**PF3D7_0902800 (Serine repeat antigen 9) in Plasmodium falciparum**

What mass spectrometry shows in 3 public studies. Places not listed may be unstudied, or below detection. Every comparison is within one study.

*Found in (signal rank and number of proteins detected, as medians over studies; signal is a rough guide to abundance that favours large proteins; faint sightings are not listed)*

asexual blood stage (Plasmodium falciparum with Homo sapiens)	#2500 of 5900 (1 study)
cultured cells	#2400 of 3500 (1 study)

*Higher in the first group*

Plasmodium falciparum gametocytes in cultured human red blood cells | GD1 knockout vs wild type, day 5 | 1.6-fold (n=5)